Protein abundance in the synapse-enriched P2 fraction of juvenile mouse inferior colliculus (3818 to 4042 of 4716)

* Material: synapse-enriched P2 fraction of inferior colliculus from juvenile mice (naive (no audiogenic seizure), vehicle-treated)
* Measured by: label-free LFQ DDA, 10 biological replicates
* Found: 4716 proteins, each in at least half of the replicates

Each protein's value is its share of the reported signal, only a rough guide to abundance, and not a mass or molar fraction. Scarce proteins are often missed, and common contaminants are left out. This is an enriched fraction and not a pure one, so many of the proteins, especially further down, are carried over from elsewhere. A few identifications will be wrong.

Rank	Gene name	Protein name	Abundance (ppm)	Annotated in
3818	Pla2g4e	Cytosolic phospholipase A2 epsilon	17	cytoplasm and cytosol
3819	Clvs2	Clavesin-2	17	Golgi and early endosome membrane
3820	Ddrgk1	DDRGK domain-containing protein 1	17	endoplasmic reticulum
3821	Mon2	Protein MON2 homolog	17	early endosome membrane
3822	Mtif2	Translation initiation factor IF-2, mitochondrial	17	mitochondrion
3823	Icam5	Intercellular adhesion molecule 5	17	membrane
3824	Tsc22d2	TSC22 domain family protein 2	17	
3825	Fntb	Protein farnesyltransferase subunit beta	17	
3826	Pisd	Phosphatidylserine decarboxylase proenzyme, mitochondrial	17	mitochondrion and cytoplasm
3827	Grk6	G protein-coupled receptor kinase 6	17	membrane
3828	Pithd1	PITH domain-containing protein 1	17	cytoplasm
3829	Ranbp3	Ran-binding protein 3	17	cytoplasm and nucleus
3830	Nlgn1	Neuroligin-1	17	cell membrane and postsynaptic density
3831	P0C913	Overexpressed in colon carcinoma 1 protein homolog	17	
3832	Ubqln4	Ubiquilin-4	17	nucleus and cytoplasm
3833	Mrpl43	Large ribosomal subunit protein mL43	17	mitochondrion
3834	Lrrc8d	Volume-regulated anion channel subunit LRRC8D	17	cell membrane and endoplasmic reticulum
3835	Pofut1	GDP-fucose protein O-fucosyltransferase 1	17	endoplasmic reticulum
3836	Slitrk4	SLIT and NTRK-like protein 4	17	membrane and cell membrane
3837	Abhd1	Protein ABHD1	17	membrane
3838	Rnf126	E3 ubiquitin-protein ligase RNF126	17	cytoplasm and nucleus
3839	Kirrel3	Kin of IRRE-like protein 3	17	cell membrane and cell projection
3840	Npepl1	Probable aminopeptidase NPEPL1	17	
3841	Septin10	Septin-10	17	cytoplasm and cytoskeleton
3842	Sntb1	Beta-1-syntrophin	17	cell membrane and sarcolemma
3843	Macrod2	ADP-ribose glycohydrolase MACROD2	17	nucleus
3844	Hectd3	E3 ubiquitin-protein ligase HECTD3	17	cytoplasm and perinuclear region
3845	Ephb1	Ephrin type-B receptor 1	17	cell membrane and early endosome membrane
3846	Prr36	Proline rich 36	17	
3847	Snrpa	U1 small nuclear ribonucleoprotein A	17	nucleus
3848	Hecw2	E3 ubiquitin-protein ligase HECW2	17	cytoplasm and cytoskeleton
3849	Pzp	Pregnancy zone protein	17	secreted
3850	Tubgcp2	Gamma-tubulin complex component 2	17	cytoplasm and cytoskeleton
3851	Ap3b1	AP-3 complex subunit beta-1	17	cytoplasmic vesicle and clathrin-coated vesicle membrane
3852	Cdc42ep1	Cdc42 effector protein 1	17	endomembrane system and cytoplasm
3853	Anp32b	Acidic leucine-rich nuclear phosphoprotein 32 family member B	17	nucleus
3854	Rap2c	Ras-related protein Rap-2c	17	cytoplasm and recycling endosome membrane
3855	Gna12	Guanine nucleotide-binding protein subunit alpha-12	17	cell membrane and lateral cell membrane
3856	Lbh	Protein LBH	17	nucleus and cytoplasm
3857	Necap2	Adaptin ear-binding coat-associated protein 2	17	cytoplasmic vesicle and clathrin-coated vesicle membrane
3858	Lypd1	Ly6/PLAUR domain-containing protein 1	17	cell membrane
3859	Sf3b2	Splicing factor 3B subunit 2	17	nucleus
3860	Dpp8	Dipeptidyl peptidase 8	17	cytoplasm
3861	Sos1	Son of sevenless homolog 1	17	
3862	Tm9sf4	Transmembrane 9 superfamily member 4	17	membrane and Golgi
3863	Sf3b4	Splicing factor 3B subunit 4	16	nucleus
3864	Tbce	Tubulin-specific chaperone E	16	cytoplasm and cytoskeleton
3865	Aup1	Lipid droplet-regulating VLDL assembly factor AUP1	16	endoplasmic reticulum and lipid droplet
3866	Hspg2	Basement membrane-specific heparan sulfate proteoglycan core protein	16	secreted and extracellular space
3867	Rars2	Probable arginine--tRNA ligase, mitochondrial	16	mitochondrion
3868	Map2k7	Dual specificity mitogen-activated protein kinase kinase 7	16	nucleus and cytoplasm
3869	Ubl3	Ubiquitin-like protein 3	16	cell membrane
3870	Slc27a2	Long-chain fatty acid transport protein 2	16	endoplasmic reticulum and peroxisome
3871	Snf8	Vacuolar-sorting protein SNF8	16	cytoplasm and endosome membrane
3872	Glyr1	Cytokine-like nuclear factor N-PAC	16	nucleus and chromosome
3873	Carm1	Histone-arginine methyltransferase CARM1	16	nucleus and cytoplasm
3874	Tars2	Threonine--tRNA ligase, mitochondrial	16	mitochondrion
3875	Ubl5	Ubiquitin-like protein 5	16	cytoplasm and nucleus
3876	Cnnm2	Metal transporter CNNM2	16	cell membrane
3877	Mybbp1a	Myb-binding protein 1A	16	nucleus and nucleolus
3878	Ankib1	Ankyrin repeat and IBR domain-containing protein 1	16	
3879	Igsf1	Immunoglobulin superfamily member 1	16	membrane and secreted
3880	Trappc14	Trafficking protein particle complex subunit 14	16	cytoplasm and cytoskeleton
3881	Ublcp1	Ubiquitin-like domain-containing CTD phosphatase 1	16	nucleus
3882	Vma22	Vacuolar ATPase assembly protein VMA22	16	endosome and lysosome
3883	Pvr	Poliovirus receptor	16	
3884	Pm20d1	N-fatty-acyl-amino acid synthase/hydrolase PM20D1	16	secreted
3885	Washc3	WASH complex subunit 3	16	early endosome
3886	Mmaa	Methylmalonic aciduria type A homolog, mitochondrial	16	mitochondrion and cytoplasm
3887	Erap1	Endoplasmic reticulum aminopeptidase 1	16	endoplasmic reticulum
3888	Slc35g2	Solute carrier family 35 member G2	16	cell membrane and cytoplasmic vesicle
3889	Bcat1	Branched-chain-amino-acid aminotransferase, cytosolic	16	cytoplasm
3890	Slc38a1	Sodium-coupled neutral amino acid symporter 1	16	cell membrane
3891	Hmga1	High mobility group protein HMG-I/HMG-Y	16	nucleus and chromosome
3892	Stam2	Signal transducing adapter molecule 2	16	cytoplasm and early endosome membrane
3893	Pcsk1	Neuroendocrine convertase 1	16	cytoplasmic vesicle and secretory vesicle
3894	Ankrd46	Ankyrin repeat domain-containing protein 46	16	membrane
3895	Stx18	Syntaxin-18	16	endoplasmic reticulum and Golgi
3896	Rps6ka5	Ribosomal protein S6 kinase alpha-5	16	nucleus
3897	Mtcl1	Microtubule cross-linking factor 1	16	lateral cell membrane and apical cell membrane
3898	Ssr3	Translocon-associated protein subunit gamma	16	endoplasmic reticulum
3899	Ca10	Carbonic anhydrase-related protein 10	16	
3900	Sec23b	Protein transport protein Sec23B	16	cytoplasmic vesicle and copii-coated vesicle membrane
3901	Nol3	Nucleolar protein 3	16	cytoplasm and mitochondrion
3902	Efr3a	Protein EFR3 homolog A	16	cell membrane and cytoplasm
3903	Scoc	Short coiled-coil protein	16	Golgi and cytoplasm
3904	Apoh	Beta-2-glycoprotein 1	16	secreted
3905	Micall1	MICAL-like protein 1	16	recycling endosome membrane and late endosome membrane
3906	Ppp6r1	Serine/threonine-protein phosphatase 6 regulatory subunit 1	16	cytoplasm
3907	Tbc1d17	TBC1 domain family member 17	16	cytoplasmic vesicle and autophagosome
3908	Dennd10	DENN domain-containing protein 10	16	late endosome
3909	Csnk1e	Casein kinase I isoform epsilon	16	cytoplasm and nucleus
3910	Znf706	Zinc finger protein 706	16	cytoplasm and nucleus
3911	Ccdc127	Coiled-coil domain-containing protein 127	16	
3912	Cad	Multifunctional protein CAD	16	cytoplasm and nucleus
3913	Vps37b	Vacuolar protein sorting-associated protein 37B	16	late endosome membrane
3914	Commd1	COMM domain-containing protein 1	16	nucleus and cytoplasm
3915	Pls1	Plastin-1	16	cytoplasm and cell projection
3916	Clec2d	C-type lectin domain family 2 member D	16	cell membrane
3917	Sdhaf2	Succinate dehydrogenase assembly factor 2, mitochondrial	16	mitochondrion
3918	Nup62	Nuclear pore glycoprotein p62	16	nucleus and nuclear pore complex
3919	Ids	Iduronate 2-sulfatase	16	lysosome
3920	Pbxip1	Pre-B-cell leukemia transcription factor-interacting protein 1	16	cytoplasm and cytoskeleton
3921	Csnk1g1	Casein kinase I isoform gamma-1	16	cytoplasm
3922	Usp11	Ubiquitin carboxyl-terminal hydrolase 11	16	nucleus and cytoplasm
3923	Usp31	Ubiquitin carboxyl-terminal hydrolase	16	
3924	Mrps26	Small ribosomal subunit protein mS26	16	mitochondrion
3925	Gusb	Beta-glucuronidase	16	lysosome and endoplasmic reticulum
3926	Abraxas2	BRISC complex subunit Abraxas 2	16	cytoplasm and nucleus
3927	Slc4a3	Anion exchange protein 3	16	cell membrane
3928	Gns	N-acetylglucosamine-6-sulfatase	16	lysosome
3929	Clvs1	Clavesin-1	16	Golgi and early endosome membrane
3930	Vezt	Vezatin	16	cell membrane and cell projection
3931	Chrm2	Muscarinic acetylcholine receptor M2	16	cell membrane and postsynaptic cell membrane
3932	Gabra2	Gamma-aminobutyric acid receptor subunit alpha-2	16	postsynaptic cell membrane and cell membrane
3933	Bag4	BAG family molecular chaperone regulator 4	16	cytoplasm
3934	Ppp6r2	Serine/threonine-protein phosphatase 6 regulatory subunit 2	16	cytoplasm
3935	Pmm1	Phosphomannomutase 1	16	cytoplasm
3936	Snx32	Sorting nexin-32	16	
3937	Tbcel	Tubulin-specific chaperone cofactor E-like protein	16	cytoplasm and cytoskeleton
3938	Chchd1	Small ribosomal subunit protein mS37	16	mitochondrion and nucleus
3939	Dennd11	DENN domain-containing protein 11	16	
3940	Mgst1	Microsomal glutathione S-transferase 1	16	endoplasmic reticulum and mitochondrion
3941	Arrb2	Beta-arrestin-2	16	cytoplasm and nucleus
3942	Mtg1	Mitochondrial ribosome-associated GTPase 1	16	mitochondrion
3943	Etnk1	Ethanolamine kinase 1	16	cytoplasm
3944	Arhgef6	Rho guanine nucleotide exchange factor 6	16	cell projection and lamellipodium
3945	Frmd4a	FERM domain-containing protein 4A	16	cytoplasm and cytoskeleton
3946	Asah2	Neutral ceramidase	16	cell membrane and membrane raft
3947	Oplah	5-oxoprolinase	16	cytoplasm and cytosol
3948	Cbx5	Chromobox protein homolog 5	16	nucleus and chromosome
3949	Slc12a9	Solute carrier family 12 member 9	16	cell membrane and lysosome
3950	Urod	Uroporphyrinogen decarboxylase	15	cytoplasm and cytosol
3951	Msto1	Protein misato homolog 1	15	mitochondrion and cytoplasm
3952	Cdc23	Cell division cycle protein 23 homolog	15	
3953	Usp24	Ubiquitin carboxyl-terminal hydrolase 24	15	
3954	Stk25	Serine/threonine-protein kinase 25	15	cytoplasm and Golgi
3955	Hacl1	2-hydroxyacyl-CoA lyase 1	15	peroxisome
3956	Vars2	Valine--tRNA ligase, mitochondrial	15	mitochondrion
3957	Cnst	Consortin	15	cell membrane and Golgi
3958	Phka1	Phosphorylase b kinase regulatory subunit alpha, skeletal muscle isoform	15	cell membrane
3959	Syt13	Synaptotagmin-13	15	cytoplasmic vesicle membrane
3960	Slc8a3	Sodium/calcium exchanger 3	15	cell membrane and perikaryon
3961	Ggact	Gamma-glutamylaminecyclotransferase	15	
3962	Abtb3	Ankyrin repeat- and BTB/POZ domain-containing protein 3	15	membrane
3963	Ctif	CBP80/20-dependent translation initiation factor	15	cytoplasm and perinuclear region
3964	Prkaa2	5'-AMP-activated protein kinase catalytic subunit alpha-2	15	cytoplasm and nucleus
3965	Nop56	Nucleolar protein 56	15	nucleus and nucleolus
3966	Gnpda2	Glucosamine-6-phosphate deaminase 2	15	cytoplasm
3967	Tmem132a	Transmembrane protein 132A	15	Golgi and endoplasmic reticulum
3968	Igsf9b	Protein turtle homolog B	15	cell membrane and postsynaptic cell membrane
3969	Scaper	S phase cyclin A-associated protein in the ER	15	
3970	Stim2	Stromal interaction molecule 2	15	endoplasmic reticulum
3971	Ube3c	Ubiquitin-protein ligase E3C	15	
3972	Ptpre	Receptor-type tyrosine-protein phosphatase epsilon	15	cell membrane and cytoplasm
3973	Grik2	Glutamate receptor ionotropic, kainate 2	15	cell membrane and postsynaptic cell membrane
3974	As3mt	Arsenite methyltransferase	15	cytoplasm and cytosol
3975	Pja2	E3 ubiquitin-protein ligase Praja-2	15	cytoplasm and cell membrane
3976	Larp4b	La-related protein 4B	15	cytoplasm and cytosol
3977	Prpf8	Pre-mRNA-processing-splicing factor 8	15	nucleus
3978	Snx13	Sorting nexin-13	15	early endosome membrane
3979	Adgra1	Adhesion G protein-coupled receptor A1	15	membrane
3980	Bcl2l2	Bcl-2-like protein 2	15	mitochondrion
3981	Nme3	Nucleoside diphosphate kinase 3	15	mitochondrion and cytoplasm
3982	Cacng3	Voltage-dependent calcium channel gamma-3 subunit	15	membrane
3983	Prpf31	U4/U6 small nuclear ribonucleoprotein Prp31	15	nucleus and cajal body
3984	Tcp11l1	T-complex protein 11-like protein 1	15	
3985	Cenpv	Centromere protein V	15	chromosome and centromere
3986	Ttc5	Tetratricopeptide repeat protein 5	15	nucleus and cytoplasm
3987	Fam114a2	Protein FAM114A2	15	
3988	Ipo4	Importin-4	15	cytoplasm and nucleus
3989	Lpcat1	Lysophosphatidylcholine acyltransferase 1	15	endoplasmic reticulum and Golgi
3990	Cpeb3	Cytoplasmic polyadenylation element-binding protein 3	15	cytoplasm and nucleus
3991	Ptprg	Receptor-type tyrosine-protein phosphatase gamma	15	membrane
3992	Acy1	Aminoacylase-1	15	cytoplasm
3993	Ogfr	Opioid growth factor receptor	15	cytoplasm and nucleus
3994	Megf9	Multiple epidermal growth factor-like domains protein 9	15	membrane
3995	Galk1	Galactokinase	15	
3996	Ubtd2	Ubiquitin domain-containing protein 2	15	cytoplasm
3997	U2af1/U2af1l4	Splicing factor U2AF 35 kDa subunit	15	nucleus
3998	Umps	Uridine 5'-monophosphate synthase	15	
3999	Eny2	Transcription and mRNA export factor ENY2	15	nucleus and nucleoplasm
4000	Abhd17a	Alpha/beta hydrolase domain-containing protein 17A	15	cell membrane and endosome membrane
4001	Cp	Ceruloplasmin	15	secreted
4002	Phactr1	Phosphatase and actin regulator 1	15	cytoplasm and synapse
4003	Arhgef11	Rho guanine nucleotide exchange factor 11	15	
4004	Eif4e2	Eukaryotic translation initiation factor 4E type 2	15	cytoplasm and p-body
4005	Cmip	C-Maf-inducing protein	15	nucleus and cytoplasm
4006	Rras	Ras-related protein R-Ras	15	cell membrane
4007	Yme1l1	ATP-dependent zinc metalloprotease YME1L1	15	mitochondrion
4008	Grin2a	Glutamate receptor ionotropic, NMDA 2A	15	cell projection and dendritic spine
4009	Larp6	La-related protein 6	15	cytoplasm and nucleus
4010	Raf1	RAF proto-oncogene serine/threonine-protein kinase	15	cytoplasm and cell membrane
4011	Bpgm	Bisphosphoglycerate mutase	15	
4012	Adpgk	ADP-dependent glucokinase	15	secreted
4013	Sardh	Sarcosine dehydrogenase, mitochondrial	15	mitochondrion
4014	Tmem38a	Trimeric intracellular cation channel type A	15	sarcoplasmic reticulum membrane and nucleus
4015	B630019K06Rik	RIKEN cDNA B630019K06 gene	15	
4016	Selenom	Selenoprotein M	15	cytoplasm and perinuclear region
4017	Tmem87a	Transmembrane protein 87A	15	cell membrane and Golgi
4018	Cemip2	Cell surface hyaluronidase	15	cell membrane
4019	Hnrnph3	Heterogeneous nuclear ribonucleoprotein H3	15	
4020	Dzip3	E3 ubiquitin-protein ligase DZIP3	15	cytoplasm
4021	Slc12a4	Solute carrier family 12 member 4	15	cell membrane
4022	Eif2b1	Translation initiation factor eIF2B subunit alpha	15	cytoplasm and cytosol
4023	Nlgn4l	Neuroligin 4-like	15	cell membrane and postsynaptic cell membrane
4024	S100a16	Protein S100-A16	15	nucleus and nucleolus
4025	Ythdc2	3'-5' RNA helicase YTHDC2	15	cytoplasm and perinuclear region
4026	Ube2d1	Ubiquitin-conjugating enzyme E2 D1	15	cytoplasm
4027	Inpp4b	Type II inositol 3,4-bisphosphate 4-phosphatase	15	
4028	Ankrd34b	Ankyrin repeat domain-containing protein 34B	15	cytoplasm and nucleus
4029	Cnot2	CCR4-NOT transcription complex subunit 2	15	cytoplasm and nucleus
4030	Zfyve21	Zinc finger FYVE domain-containing protein 21	15	cell junction and focal adhesion
4031	Anpep	Aminopeptidase N	15	cell membrane
4032	Pdxdc1	Pyridoxal-dependent decarboxylase domain-containing protein 1	15	
4033	Aftph	Aftiphilin	15	cytoplasm and perinuclear region
4034	Srrt	Serrate RNA effector molecule homolog	15	nucleus and nucleoplasm
4035	Tor1a	Torsin-1A	14	endoplasmic reticulum and nucleus
4036	Rbbp7	Histone-binding protein RBBP7	14	nucleus
4037	Tmem181a	Transmembrane protein 181A	14	
4038	Rab30	Ras-related protein Rab-30	14	membrane and Golgi
4039	Pum2	Pumilio homolog 2	14	cytoplasm and cytoplasmic granule
4040	Ccdc9	Coiled-coil domain-containing protein 9	14	
4041	Rsl1d1	Ribosomal L1 domain-containing protein 1	14	nucleus and nucleolus
4042	Efnb2	Ephrin-B2	14	cell membrane and cell junction